## Homo sapiens RAB12 – Ras-related protein Rab-12 (entries 1 to 280 of 560)

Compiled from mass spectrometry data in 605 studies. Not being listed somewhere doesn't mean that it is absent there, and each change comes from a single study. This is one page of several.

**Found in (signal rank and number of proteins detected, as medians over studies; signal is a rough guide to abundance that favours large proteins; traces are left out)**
- parietal cortex  rank 180 of 3700 (1 study)
- temporal lobe  rank 200 of 3800 (1 study)
- medulla oblongata  rank 190 of 2900 (1 study)
- placenta  rank 190 of 2500 (1 study)
- occipital cortex  rank 240 of 3800 (1 study)
- endometrium  rank 260 of 4000 (1 study)
- pancreatic β-like cell spheroids  rank 220 of 2400 (1 study)
- N/TERT-1 keratinocytes  rank 440 of 6900 (1 study)
- skeletal muscle fibers  rank 230 of 1700 (4 studies, 180 to 1500)
- appendix  rank 320 of 2000 (1 study)
- seminal vesicle  rank 350 of 1800 (1 study)
- tonsil  rank 420 of 2200 (1 study)
- anus  rank 500 of 2600 (1 study)
- Mast97 cells  rank 1000 of 8700 (1 study)
- MAST109 cells  rank 1200 of 8700 (1 study)
- KCNR cells  rank 1200 of 8700 (1 study)
- kidney tubular epithelial cells  rank 1400 of 9200 (1 study)
- retina  rank 950 of 4100 (2 studies, 240 to 1700)
- carotid atherosclerotic plaque  rank 1100 of 4400 (1 study)
- MDA-MB-468 cells  rank 1400 of 6700 (3 studies, 690 to 1600)
- GSC456 glioblastoma stem cells  rank 1400 of 7000 (1 study)
- differentiated neural progenitor cells  rank 1300 of 5900 (1 study)
- glioblastoma primary cells  rank 970 of 3200 (1 study)
- thoracic aorta  rank 1500 of 6800 (1 study)
- Hs 578T cells  rank 1400 of 5800 (1 study)
- iPSC-derived cardioids  rank 1300 of 4600 (1 study)
- myotubes  rank 1300 of 4800 (1 study)
- foreskin fibroblasts  rank 1600 of 7200 (1 study)
- OE19 cells  rank 1100 of 3200 (1 study)
- LX-2 cells  rank 1600 of 7300 (2 studies, 1500 to 1800)
- heart  rank 1300 of 4200 (3 studies, 720 to 2300)
- hippocampal graft (Homo sapiens with Mus musculus)  rank 1700 of 7600 (1 study)
- NIH:OVCAR-3 cells  rank 1500 of 4900 (1 study)
- K029A cells  rank 1700 of 6600 (1 study)
- heart left ventricle  rank 1600 of 5500 (3 studies, 1200 to 1700)
- left atrium  rank 1600 of 5300 (1 study)
- kidney tubules  rank 1500 of 5000 (1 study)
- soleus muscle  rank 1300 of 3600 (1 study)
- MCF7 and T47D cells  rank 1900 of 7400 (1 study)
- prefrontal cortex  rank 2000 of 8500 (1 study)
- CaOV3 cells  rank 1600 of 5000 (1 study)
- macrophages  rank 1400 of 3900 (1 study)
- white matter  rank 1600 of 5200 (2 studies, 1400 to 1800)
- temporal cortex  rank 1600 of 4800 (2 studies, 1300 to 1900)
- thyroid  rank 1100 of 2200 (1 study)
- left ventricle  rank 1600 of 5000 (5 studies, 1500 to 2100)
- placenta barrier model  rank 1900 of 7000 (1 study)
- cerebellum  rank 1400 of 3800 (3 studies, 160 to 1800)
- BT-20 cells  rank 1800 of 6000 (2 studies, 1700 to 2000)
- head and neck squamous cell carcinoma tumor  rank 2300 of 9200 (1 study)
- SU.86.86 cells  rank 2100 of 7900 (1 study)
- right atrium  rank 1700 of 5200 (2 studies)
- testis  rank 1100 of 2000 (1 study)
- synovial membrane  rank 2000 of 7000 (1 study)
- skeletal muscle  rank 1300 of 3100 (8 studies, middle half 930 to 1600)
- olfactory bulb  rank 1400 of 3300 (1 study)
- ovary  rank 1500 of 3600 (2 studies, 160 to 2700)
- MEL202 R625G-DEG cells  rank 2200 of 7900 (1 study)
- interventricular septum  rank 1800 of 5400 (1 study)
- LPS141 cells  rank 2000 of 6600 (1 study)
- cerebral cortex  rank 1800 of 5500 (5 studies, 1600 to 2400)
- A549-hACE2 cells (Homo sapiens with Severe acute respiratory syndrome coronavirus 2)  rank 2100 of 6700 (1 study)
- left atrial appendage  rank 1200 of 2200 (1 study)
- brain  rank 1700 of 4700 (5 studies, 330 to 2600)
- valve interstitial cells  rank 2200 of 7600 (1 study)
- perirhinal cortex  rank 1800 of 4900 (1 study)
- myocardium  rank 2000 of 6000 (1 study)
- iPSC-derived midbrain dopaminergic neurons  rank 2100 of 6800 (2 studies)
- dentate gyrus  rank 1800 of 4900 (1 study)
- nasal mucosa  rank 1600 of 4000 (1 study)
- 1BR3-hTERT cells  rank 2200 of 7400 (1 study)
- RT-112 cells  rank 1300 of 2600 (1 study)
- MCF7-TR cells  rank 1500 of 3100 (1 study)
- A673 cells  rank 2100 of 6300 (1 study)
- SK-OV-3 cells  rank 1900 of 4900 (2 studies, 1700 to 2000)
- limbal epithelial stem cells  rank 1700 of 4100 (1 study)
- A549-hACE2 cells  rank 2200 of 6700 (1 study)
- iPSC-derived macrophages  rank 2300 of 7200 (2 studies, 1900 to 2700)
- telencephalic organoids  rank 2100 of 5900 (1 study)
- proximal tubular epithelial cells  rank 2200 of 6400 (1 study)
- entorhinal cortex  rank 1900 of 4800 (1 study)
- pancreatic islets  rank 2300 of 6900 (1 study)
- substantia nigra  rank 1900 of 4800 (3 studies, 490 to 2200)
- hippocampus  rank 1900 of 4800 (3 studies, 1800 to 2300)
- skin organoid epidermis  rank 2300 of 7100 (1 study)
- pleura  rank 2100 of 5500 (1 study)
- U-87 MG cells  rank 2400 of 7400 (3 studies, 1200 to 3700)
- ES-2 cells  rank 1900 of 4800 (1 study)
- prostate cancer cells  rank 2600 of 8400 (2 studies, 610 to 4500)
- TIG-3 cells  rank 2300 of 6700 (1 study)
- CA1 region of hippocampus  rank 2100 of 5300 (1 study)
- brainstem  rank 1800 of 4000 (1 study)
- cardiac microtissue  rank 1600 of 3300 (1 study)
- right atrial appendage  rank 1800 of 3900 (1 study)
- fibroblasts (Homo sapiens with Human betaherpesvirus 5)  rank 2400 of 6900 (1 study)
- monocyte-derived macrophages  rank 2200 of 5700 (5 studies, 1400 to 3200)
- HFFF2 cells  rank 2400 of 6700 (1 study)
- giant cell tumor of bone cells  rank 2500 of 7000 (1 study)
- Flp-In T-REx 293 cells  rank 2700 of 8300 (1 study)
- neurons  rank 2300 of 5800 (1 study)
- mesangial cells  rank 2500 of 6800 (1 study)
- mature monocyte-derived dendritic cells (Homo sapiens with human herpesvirus 1)  rank 1800 of 3800 (1 study)
- glioblastoma cells  rank 2500 of 6800 (4 studies, 1400 to 3500)
- cultured breast cell line  rank 2500 of 6900 (1 study)
- mature monocyte-derived dendritic cells  rank 1900 of 3800 (1 study)
- 22Rv1 cells  rank 2400 of 6300 (4 studies, 1700 to 4600)
- pericytes  rank 2500 of 6500 (1 study)
- skin fibroblasts  rank 2200 of 5000 (4 studies, 1700 to 2800)
- frontal cortex  rank 1900 of 3900 (4 studies, 190 to 2200)
- TT cells  rank 2800 of 8100 (1 study)
- adrenal gland  rank 2400 of 6300 (3 studies, 260 to 2600)
- urothelial cells  rank 2700 of 7500 (1 study)
- OVCAR-3 cells  rank 2900 of 8700 (2 studies, 2700 to 3000)
- cortical organoids  rank 2200 of 4900 (3 studies, 2100 to 2600)
- left ventricle myocardium  rank 1600 of 2700 (2 studies, 1500 to 1800)
- stem cell-derived cardiomyocyte aggregates  rank 2000 of 4000 (1 study)
- iPSC-derived cortical neurons  rank 2300 of 5500 (2 studies, 1000 to 3600)
- urothelial tumoroids  rank 2000 of 3800 (1 study)
- 1321N1 cells  rank 3300 of 11000 (1 study)
- iPSC-derived cardiomyocytes  rank 2500 of 6200 (5 studies, 1900 to 4300)
- double-positive cells  rank 2400 of 5800 (1 study)
- urothelial cells (Homo sapiens with BK polyomavirus)  rank 2800 of 7500 (1 study)
- 143B cells  rank 2100 of 4500 (1 study)
- U251 cells  rank 2400 of 5400 (3 studies, 1600 to 2700)
- IMR-90 cells  rank 2800 of 7500 (1 study)
- fibroblasts  rank 2600 of 6800 (5 studies, 1800 to 4700)
- HT-1080 cells  rank 2900 of 8200 (1 study)
- anterior lens capsule  rank 2400 of 5500 (1 study)
- melanoma  rank 2800 of 7300 (3 studies, 2700 to 3200)
- PC-3 cells  rank 2600 of 6400 (9 studies, middle half 1900 to 3400)
- differentiated neurons  rank 1800 of 3200 (1 study)
- NCI-H1568 cells  rank 2800 of 7200 (1 study)
- iPSC-derived neurons  rank 2700 of 6900 (5 studies, 1700 to 5100)
- platelets  rank 2000 of 3500 (3 studies, 1100 to 2400)
- cardiac organoids  rank 2400 of 5200 (2 studies, 2300 to 2500)
- H1299 cells  rank 2900 of 7500 (2 studies, 2700 to 3100)
- prostate  rank 1700 of 2500 (1 study)
- monocyte-derived mature dendritic cells (Homo sapiens with Human alphaherpesvirus 1)  rank 2100 of 3900 (1 study)
- osteoblasts  rank 2800 of 7100 (1 study)
- bronchial epithelial cells  rank 2200 of 4600 (2 studies, 990 to 3500)
- kidney tubulointerstitium  rank 2700 of 6800 (1 study)
- OVCAR-8 cells  rank 2700 of 6300 (2 studies, 2100 to 3200)
- HFE145 cells  rank 1600 of 2400 (1 study)
- monocyte-derived mature dendritic cells  rank 2100 of 3900 (1 study)
- craniopharyngioma  rank 2400 of 5300 (1 study)
- BLM cells  rank 2900 of 7700 (1 study)
- lung adenocarcinoma cells  rank 2800 of 7100 (2 studies, 2800 to 2900)
- hepatic stellate cells  rank 2700 of 6400 (1 study)
- dermal fibroblasts  rank 2700 of 6200 (4 studies, 1600 to 2800)
- ARPE-19 cells  rank 2700 of 6600 (2 studies, 2600 to 2900)
- liver sinusoidal endothelial cells  rank 2800 of 6800 (1 study)
- synovial fibroblasts  rank 2600 of 6000 (1 study)
- HLE-B3 cells  rank 2300 of 4600 (1 study)
- BT-549 cells  rank 2900 of 7200 (2 studies, 2600 to 3200)
- mammary epithelial and breast cancer cell lines  rank 2200 of 4300 (1 study)
- iPSC-derived retinal pigment epithelium  rank 3000 of 7600 (1 study)
- breast tumor  rank 2500 of 5400 (2 studies, 1800 to 3200)
- MD55A3 cells  rank 3000 of 7700 (1 study)
- cholangiocytes  rank 3000 of 7500 (1 study)
- iPSC-derived astrocytes  rank 2900 of 6800 (4 studies, 2300 to 4100)
- Purkinje cells  rank 2000 of 3400 (1 study)
- cervical squamous cell carcinoma cells  rank 2800 of 6300 (1 study)
- mature monocyte-derived dendritic cells (Homo sapiens with human herpesvirus 2)  rank 2200 of 3800 (1 study)
- neuroepithelial stem cells  rank 2000 of 3200 (1 study)
- SNU-387 cells  rank 2800 of 6300 (2 studies, 2400 to 3200)
- Caco-2 cells  rank 2900 of 6800 (3 studies, 520 to 3000)
- skin tumor  rank 2800 of 6500 (1 study)
- iPSC-derived dopaminergic neurons  rank 3300 of 8800 (1 study)
- SK-MEL-2 cells  rank 2900 of 6600 (1 study)
- pericytes (Homo sapiens with Human immunodeficiency virus 1 with Severe acute respiratory syndrome coronavirus 2)  rank 2900 of 6500 (1 study)
- NCI-H660 cells  rank 3500 of 9500 (1 study)
- neural progenitor cells  rank 2700 of 5700 (1 study)
- iPSC-derived endothelial cells  rank 2900 of 6700 (1 study)
- liver spheroids  rank 2800 of 5900 (1 study)
- meninges  rank 1900 of 2800 (2 studies, 1600 to 2100)
- NCI-H1975 cells  rank 3200 of 7900 (1 study)
- Ewing sarcoma cells  rank 3100 of 7300 (1 study)
- T-REx-293 cells  rank 3000 of 7100 (2 studies, 2600 to 3500)
- urothelial tumor cells  rank 2200 of 3700 (1 study)
- medulloblastoma tumor  rank 3300 of 8300 (1 study)
- EA.hy926 cells  rank 3200 of 7900 (2 studies, 2600 to 3800)
- DKFZ-BT66 cells  rank 2700 of 5700 (1 study)
- premotor cortex  rank 2200 of 3700 (1 study)
- HUVEC  rank 2900 of 6500 (5 studies, 2200 to 3800)
- bone marrow mesenchymal stem cells  rank 3100 of 7100 (1 study)
- pericytes (Homo sapiens with Severe acute respiratory syndrome coronavirus 2)  rank 2900 of 6500 (1 study)
- A431 cells  rank 3300 of 8000 (2 studies, 2500 to 4000)
- SK-MEL-28 cells  rank 3800 of 11000 (1 study)
- bone marrow mesenchymal stromal cells  rank 2600 of 4800 (2 studies, 2400 to 2700)
- GP2d cells  rank 3000 of 6700 (1 study)
- glioma stem cells  rank 3400 of 8500 (2 studies, 3200 to 3500)
- PSN1 cells  rank 3500 of 8900 (1 study)
- tumor pericytes  rank 2800 of 5600 (1 study)
- MCF-7 cells  rank 3100 of 7000 (14 studies, middle half 2400 to 3300)
- A-498 cells  rank 3200 of 7400 (1 study)
- HFFF-TERT fibroblasts (Homo sapiens with Vaccinia virus)  rank 3100 of 6900 (2 studies, 2900 to 3300)
- microglia  rank 3200 of 7200 (1 study)
- SK-MEL-147 cells  rank 3400 of 8000 (1 study)
- iPSC-derived cardiac cells  rank 3100 of 6800 (1 study)
- monocyte-derived mature dendritic cells (Homo sapiens with Human alphaherpesvirus 2)  rank 2300 of 3900 (1 study)
- MDA-MB-231 cells  rank 3000 of 6200 (15 studies, middle half 2600 to 3300)
- Caco-2 cells (Homo sapiens with Severe acute respiratory syndrome coronavirus 2)  rank 3000 of 6300 (2 studies)
- pancreatic cancer cells  rank 3200 of 7000 (2 studies, 2100 to 4200)
- osteosarcoma cells  rank 3200 of 7100 (1 study)
- A375 cells  rank 3000 of 6200 (10 studies, middle half 2500 to 3400)
- KYSE-270 cells  rank 3500 of 8300 (1 study)
- colon cancer cells  rank 3000 of 6100 (1 study)
- AC16 cells  rank 3100 of 6500 (2 studies, 2700 to 3500)
- GAMG cells  rank 3200 of 7000 (2 studies, 2700 to 3800)
- Calu-3 cells (Homo sapiens with Severe acute respiratory syndrome coronavirus 2)  rank 3300 of 7400 (3 studies, 2400 to 4400)
- hepatocytes  rank 2800 of 5100 (3 studies, 2600 to 3000)
- induced neurons  rank 3400 of 7600 (3 studies, 2900 to 4100)
- femoral artery  rank 2300 of 3600 (1 study)
- HFFF-TERT fibroblasts  rank 3200 of 6900 (2 studies, 3100 to 3400)
- cardiac endothelial cells  rank 3600 of 8400 (1 study)
- articular chondrocytes  rank 3300 of 7200 (1 study)
- HFF-1 cells  rank 3300 of 7200 (2 studies, 3000 to 3600)
- coronary artery smooth muscle cells  rank 2500 of 4000 (1 study)
- A549 cells (Homo sapiens with Influenza A virus)  rank 3600 of 8600 (3 studies, 2900 to 4400)
- LM2 cells  rank 3400 of 7400 (1 study)
- lung  rank 2700 of 4700 (5 studies, 380 to 3000)
- OVSAHO cells  rank 2800 of 5000 (1 study)
- dermal microvascular endothelial cells  rank 3200 of 6700 (2 studies, 2200 to 4200)
- mesenchymal stem cells  rank 3300 of 7200 (2 studies, 2300 to 4400)
- T24 cells  rank 3500 of 7700 (2 studies, 3000 to 4000)
- gingival fibroblasts (Homo sapiens with Human alphaherpesvirus 1)  rank 2900 of 5200 (1 study)
- HSMM-C3 cells  rank 2600 of 4100 (1 study)
- A549-ACE2 cells (Homo sapiens with Severe acute respiratory syndrome coronavirus 2)  rank 3200 of 6300 (1 study)
- cardiac fibroblasts  rank 2500 of 3900 (1 study)
- bronchoalveolar lavage fluid  rank 2700 of 4600 (1 study)
- Ishikawa cells  rank 2900 of 5400 (2 studies, 2400 to 3400)
- KURAMOCHI cells  rank 2900 of 5100 (1 study)
- HCC1937 cells  rank 2600 of 4100 (1 study)
- NCI-H2030 cells  rank 3200 of 6200 (1 study)
- Calu-3 cells  rank 3500 of 7400 (2 studies, 2500 to 4500)
- blood platelets  rank 2600 of 4100 (1 study)
- kidney  rank 2700 of 4500 (3 studies, 2300 to 2900)
- endothelial colony forming cells  rank 3700 of 8300 (1 study)
- DKFZ-BT40 cells  rank 3000 of 5600 (1 study)
- keratinocytes  rank 2600 of 4000 (3 studies, 2400 to 2700)
- pancreatic tumor  rank 3600 of 7600 (1 study)
- luminal progenitor cells  rank 3100 of 5800 (1 study)
- stratum corneum  rank 2400 of 3500 (1 study)
- renal proximal tubular epithelial cells (Homo sapiens with BK polyomavirus)  rank 3600 of 7500 (1 study)
- midbrain organoids  rank 3200 of 6300 (1 study)
- SK-N-BE(2) cells  rank 3600 of 7600 (1 study)
- HCT116 cells  rank 3400 of 6700 (16 studies, middle half 2800 to 3900)
- temporal artery  rank 2700 of 4200 (1 study)
- cultured cancer cells  rank 3800 of 8300 (1 study)
- aortic endothelial cells  rank 3800 of 8600 (1 study)
- PEO1 cells  rank 3300 of 6300 (1 study)
- organotypic epidermis  rank 3400 of 6700 (1 study)
- SKOV3-IP1 cells  rank 3300 of 6300 (1 study)
- BT-474 cells  rank 3700 of 8000 (2 studies, 3300 to 4100)
- A549 cells (Homo sapiens with Influenza B virus)  rank 3000 of 5300 (1 study)
- iPSC-derived astrocytes (Homo sapiens with JC polyomavirus)  rank 3600 of 7600 (1 study)
- cerebral organoids  rank 3400 of 6800 (5 studies, 2900 to 4700)
- renal proximal tubular epithelial cells  rank 3600 of 7500 (1 study)
- peripheral blood mononuclear cells  rank 3400 of 6600 (1 study)
- iPSC-derived neural cells  rank 3800 of 8300 (1 study)
- A549-ACE2 cells  rank 3400 of 6300 (1 study)
- brain organoids (Homo sapiens with Oropouche virus)  rank 3100 of 5200 (1 study)
- HEK293 Flp-In cells  rank 3900 of 8400 (1 study)
- WM239A cells  rank 3600 of 7200 (1 study)
- HEK293T cells  rank 3600 of 7300 (13 studies, middle half 3200 to 4300)
- bladder cancer cell lines  rank 3000 of 4900 (1 study)
- occipital artery  rank 2700 of 4200 (1 study)
- liver endothelial cells  rank 3900 of 8400 (1 study)
- RD cells  rank 3700 of 7700 (2 studies, 3200 to 4300)
- PNT1A cells  rank 3100 of 5300 (1 study)
- liver  rank 3000 of 4900 (13 studies, middle half 2600 to 3200)
- blood outgrowth endothelial cells  rank 3900 of 8300 (1 study)
- EGI-1 cells  rank 3300 of 5800 (1 study)
- brain endothelial cells  rank 3900 of 8500 (1 study)
- SW1463 cells  rank 4000 of 8600 (1 study)
- aortic smooth muscle cells  rank 3100 of 5300 (1 study)
- patient-derived glioblastoma cells  rank 2700 of 4100 (1 study)
- MIA PaCa-2 cells  rank 3400 of 6100 (8 studies, middle half 1400 to 3700)
- THP-1 macrophages  rank 3200 of 5500 (3 studies, 3100 to 3500)
- HepG2 cells  rank 3800 of 7700 (13 studies, middle half 3600 to 4500)